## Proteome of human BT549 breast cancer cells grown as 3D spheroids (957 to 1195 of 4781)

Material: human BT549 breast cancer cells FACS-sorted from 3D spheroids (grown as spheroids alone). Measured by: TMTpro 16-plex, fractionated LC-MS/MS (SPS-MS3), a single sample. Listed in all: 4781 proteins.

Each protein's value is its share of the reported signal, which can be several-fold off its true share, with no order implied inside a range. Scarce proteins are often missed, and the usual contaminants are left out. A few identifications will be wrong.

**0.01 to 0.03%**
Symbol	Protein
ACAT2	Acetyl-CoA acetyltransferase, cytosolic
ACOT9	Acyl-coenzyme A thioesterase 9, mitochondrial
ACYP1	Acylphosphatase-1
AGR2	Anterior gradient protein 2 homolog
AKAP9	A-kinase anchor protein 9
AKR7A2	Aflatoxin B1 aldehyde reductase member 2
ALCAM	CD166 antigen
ALYREF	THO complex subunit 4
ANKFY1	Rabankyrin-5
ANP32E	Acidic leucine-rich nuclear phosphoprotein 32 family member E
ANXA4	Annexin A4
AP2M1	AP-2 complex subunit mu
AP3M1	AP-3 complex subunit mu-1
APRT	Adenine phosphoribosyltransferase
ARFGAP2	ADP-ribosylation factor GTPase-activating protein 2
ARL2	ADP-ribosylation factor-like protein 2
ARL8B	ADP-ribosylation factor-like protein 8B
ARPC3	Actin-related protein 2/3 complex subunit 3
ARPC4	Actin-related protein 2/3 complex subunit 4
ARPC5	Actin-related protein 2/3 complex subunit 5
ATP5F1C	ATP synthase F(1) complex subunit gamma, mitochondrial
ATP5F1E	ATP synthase F(1) complex subunit epsilon, mitochondrial
ATP5PO	ATP synthase peripheral stalk subunit OSCP, mitochondrial
ATP6V1B2	V-type proton ATPase subunit B, brain isoform
ATXN10	Ataxin-10
ATXN2L	Ataxin-2-like protein
BCKDHA	2-oxoisovalerate dehydrogenase subunit alpha, mitochondrial
BLVRA	Biliverdin reductase A
BLVRB	Flavin reductase (NADPH)
BUB3	Mitotic checkpoint protein BUB3
CAB39	Calcium-binding protein 39
CAMK2D	Calcium/calmodulin-dependent protein kinase type II subunit delta
CAPNS1	Calpain small subunit 1
CAPZA2	F-actin-capping protein subunit alpha-2
CARS2	Probable cysteine--tRNA ligase, mitochondrial
CBR3	Carbonyl reductase [NADPH] 3
CD2BP2	CD2 antigen cytoplasmic tail-binding protein 2
CDC73	Parafibromin
CDK11B	Cyclin-dependent kinase 11B
CDV3	Protein CDV3 homolog
CHMP2A	Charged multivesicular body protein 2a
CKB	Creatine kinase B-type
CMTR1	Cap-specific mRNA (nucleoside-2'-O-)-methyltransferase 1
CNP	2',3'-cyclic-nucleotide 3'-phosphodiesterase
COASY	Bifunctional coenzyme A synthase
COL1A1	Collagen alpha-1(I) chain
COPE	Coatomer subunit epsilon
COPZ1	Coatomer subunit zeta-1
CORO1C	Coronin-1C
CPNE1	Copine-1
CPSF1	Cleavage and polyadenylation specificity factor subunit 1
CPSF3	Cleavage and polyadenylation specificity factor subunit 3
CSNK2A2	Casein kinase II subunit alpha'
CSTF3	Cleavage stimulation factor subunit 3
CTBP1	C-terminal-binding protein 1
CUL3	Cullin-3
CYRIB	CYFIP-related Rac1 interactor B
DDX42	ATP-dependent RNA helicase DDX42
DKC1	H/ACA ribonucleoprotein complex subunit DKC1
DLAT	Dihydrolipoyllysine-residue acetyltransferase component of pyruvate dehydrogenase complex, mitochondrial
DLG1	Disks large homolog 1
DNAJA1	DnaJ homolog subfamily A member 1
DNAJA2	DnaJ homolog subfamily A member 2
DNAJB4	DnaJ homolog subfamily B member 4
DNAJC3	DnaJ homolog subfamily C member 3
DSTN	Destrin
DTYMK	Thymidylate kinase
DYNC1I2	Cytoplasmic dynein 1 intermediate chain 2
ECH1	Delta(3,5)-Delta(2,4)-dienoyl-CoA isomerase, mitochondrial
EIF2AK2	Interferon-induced, double-stranded RNA-activated protein kinase
EIF3H	Eukaryotic translation initiation factor 3 subunit H
EIF4E	Eukaryotic translation initiation factor 4E
ENSA	Alpha-endosulfine
EPN1	Epsin-1
EPS15	Epidermal growth factor receptor substrate 15
ESYT1	Extended synaptotagmin-1
FABP5	Fatty acid-binding protein 5
FBP1	Fructose-1,6-bisphosphatase 1
FIP1L1	Pre-mRNA 3'-end-processing factor FIP1
FKBP5	Peptidyl-prolyl cis-trans isomerase FKBP5
FKBP9	Peptidyl-prolyl cis-trans isomerase FKBP9
FLII	Protein flightless-1 homolog
FNTA	Protein farnesyltransferase/geranylgeranyltransferase type-1 subunit alpha
FSTL1	Follistatin-related protein 1
FXR2	RNA-binding protein FXR2
GAA	Lysosomal alpha-glucosidase
GBE1	1,4-alpha-glucan-branching enzyme
GET4	Golgi to ER traffic protein 4 homolog
GFUS	GDP-L-fucose synthase
GGCT	Gamma-glutamylcyclotransferase
GLS	Glutaminase kidney isoform, mitochondrial
GNS	N-acetylglucosamine-6-sulfatase
GPKOW	G-patch domain and KOW motifs-containing protein
GRIPAP1	GRIP1-associated protein 1
GRSF1	G-rich sequence factor 1
H1-4	Histone H1.4
H1-5	Histone H1.5
H3C15	Histone H3.2
HK3	Hexokinase-3
HMGB3	High mobility group protein B3
HNRNPA0	Heterogeneous nuclear ribonucleoprotein A0
HOOK3	Protein Hook homolog 3
HSPA4L	Heat shock 70 kDa protein 4L
IPO9	Importin-9
IRF2BP2	Interferon regulatory factor 2-binding protein 2
ITGB1	Integrin beta-1
IWS1	Protein IWS1 homolog
KIF13B	Kinesin-like protein KIF13B
KLC2	Kinesin light chain 2
LRRC40	Leucine-rich repeat-containing protein 40
LSM6	U6 snRNA-associated Sm-like protein LSm6
MAGOHB	Protein mago nashi homolog 2
MANF	Mesencephalic astrocyte-derived neurotrophic factor
MAPK1	Mitogen-activated protein kinase 1
MAPK14	Mitogen-activated protein kinase 14
MCTS1	Malignant T-cell-amplified sequence 1
ME1	NADP-dependent malic enzyme
MMUT	Methylmalonyl-CoA mutase, mitochondrial
MPRIP	Myosin phosphatase Rho-interacting protein
MTA1	Metastasis-associated protein MTA1
MVD	Diphosphomevalonate decarboxylase
MVK	Mevalonate kinase
MYDGF	Myeloid-derived growth factor
MYL6	Myosin light polypeptide 6
NAA50	N-alpha-acetyltransferase 50
NAE1	NEDD8-activating enzyme E1 regulatory subunit
NBN	Nibrin
NCBP2	Nuclear cap-binding protein subunit 2
NDUFS2	NADH dehydrogenase [ubiquinone] iron-sulfur protein 2, mitochondrial
NELFE	Negative elongation factor E
NOLC1	Nucleolar and coiled-body phosphoprotein 1
NOP56	Nucleolar protein 56
NPLOC4	Nuclear protein localization protein 4 homolog
NUDCD1	NudC domain-containing protein 1
NUP133	Nuclear pore complex protein Nup133
NUP43	Nucleoporin Nup43
OGT	UDP-N-acetylglucosamine--peptide N-acetylglucosaminyltransferase 110 kDa subunit
OPTN	Optineurin
OXCT1	Succinyl-CoA:3-ketoacid coenzyme A transferase 1, mitochondrial
OXSR1	Serine/threonine-protein kinase OSR1
PACS1	Phosphofurin acidic cluster sorting protein 1
PAF1	RNA polymerase II-associated factor 1 homolog
PAIP1	Polyadenylate-binding protein-interacting protein 1
PAPSS2	Bifunctional 3'-phosphoadenosine 5'-phosphosulfate synthase 2
PCK2	Phosphoenolpyruvate carboxykinase [GTP], mitochondrial
PCMT1	Protein-L-isoaspartate(D-aspartate) O-methyltransferase
PDAP1	28 kDa heat- and acid-stable phosphoprotein
PDLIM1	PDZ and LIM domain protein 1
PDP1	[Pyruvate dehydrogenase [acetyl-transferring]]-phosphatase 1, mitochondrial
PDPR	Pyruvate dehydrogenase phosphatase regulatory subunit, mitochondrial
PDXDC1	Pyridoxal-dependent decarboxylase domain-containing protein 1
PGLS	6-phosphogluconolactonase
PITPNA	Phosphatidylinositol transfer protein alpha isoform
PITRM1	Presequence protease, mitochondrial
PML	Protein PML
PMM2	Phosphomannomutase 2
PMVK	Phosphomevalonate kinase
PNPT1	Polyribonucleotide nucleotidyltransferase 1, mitochondrial
POLR1C	DNA-directed RNA polymerases I and III subunit RPAC1
POLR2A	DNA-directed RNA polymerase II subunit RPB1
PPCS	Phosphopantothenate--cysteine ligase
PPP1CB	Serine/threonine-protein phosphatase PP1-beta catalytic subunit
PPP1R13L	RelA-associated inhibitor
PRCP	Lysosomal Pro-X carboxypeptidase
PRKAR2A	cAMP-dependent protein kinase type II-alpha regulatory subunit
PRPF4	U4/U6 small nuclear ribonucleoprotein Prp4
PRPF6	Pre-mRNA-processing factor 6
PRRC1	Protein PRRC1
PRRC2C	Protein PRRC2C
PSMB2	Proteasome subunit beta type-2
PSMG2	Proteasome assembly chaperone 2
PTPA	Serine/threonine-protein phosphatase 2A activator
RAB5C	Ras-related protein Rab-5C
RAC1	Ras-related C3 botulinum toxin substrate 1
RAD23B	UV excision repair protein RAD23 homolog B
RAE1	mRNA export factor RAE1
RAI14	Ankycorbin
RANBP1	Ran-specific GTPase-activating protein
RAVER1	Ribonucleoprotein PTB-binding 1
RBBP7	Histone-binding protein RBBP7
RBM22	Pre-mRNA-splicing factor RBM22
RBM8A	RNA-binding protein 8A
RCC1	Regulator of chromosome condensation
RCC2	Protein RCC2
RFC4	Replication factor C subunit 4
RFC5	Replication factor C subunit 5
RHOC	Rho-related GTP-binding protein RhoC
RIC8A	Chaperone Ric-8A
RNMT	mRNA cap guanine-N(7) methyltransferase
RNPS1	RNA-binding protein with serine-rich domain 1
ROCK2	Rho-associated protein kinase 2
RPL11	Large ribosomal subunit protein uL5
RPL14	Large ribosomal subunit protein eL14
RPL21	Large ribosomal subunit protein eL21
RPL32	Large ribosomal subunit protein eL32
RPL8	Large ribosomal subunit protein uL2
RPRD1B	Regulation of nuclear pre-mRNA domain-containing protein 1B
RPS11	Small ribosomal subunit protein uS17
RPS14	Small ribosomal subunit protein uS11
RTF1	RNA polymerase-associated protein RTF1 homolog
SCFD1	Sec1 family domain-containing protein 1
SDHA	Succinate dehydrogenase [ubiquinone] flavoprotein subunit, mitochondrial
SELENBP1	Methanethiol oxidase
SEPTIN11	Septin-11
SERPINB1	Leukocyte elastase inhibitor
SH3KBP1	SH3 domain-containing kinase-binding protein 1
SNRNP40	U5 small nuclear ribonucleoprotein 40 kDa protein
SNRPD1	Small nuclear ribonucleoprotein Sm D1
SNRPE	Small nuclear ribonucleoprotein E
SNRPF	Small nuclear ribonucleoprotein F
SNX5	Sorting nexin-5
SPTBN2	Spectrin beta chain, non-erythrocytic 2
SQSTM1	Sequestosome-1
SRP68	Signal recognition particle subunit SRP68
SRSF5	Serine/arginine-rich splicing factor 5
STK24	Serine/threonine-protein kinase 24
SVIL	Supervillin
TBC1D13	TBC1 domain family member 13
TBCB	Tubulin-folding cofactor B
TBCD	Tubulin-specific chaperone D
TIMM44	Mitochondrial import inner membrane translocase subunit TIM44
TIPRL	TIP41-like protein
TMF1	TATA element modulatory factor
TMOD3	Tropomodulin-3
TNS3	Tensin-3
TOMM34	Mitochondrial import receptor subunit TOM34
TOP2A	DNA topoisomerase 2-alpha
TP53I3	Quinone oxidoreductase PIG3
TPM4	Tropomyosin alpha-4 chain
TRA2B	Transformer-2 protein homolog beta
TSG101	Tumor susceptibility gene 101 protein
UBE2K	Ubiquitin-conjugating enzyme E2 K
UBR4	E3 ubiquitin-protein ligase UBR4
UBR5	E3 ubiquitin-protein ligase UBR5
UNC45A	Protein unc-45 homolog A
USP10	Ubiquitin carboxyl-terminal hydrolase 10
USP47	Ubiquitin carboxyl-terminal hydrolase 47
WDR77	Methylosome protein WDR77
ZFR	Zinc finger RNA-binding protein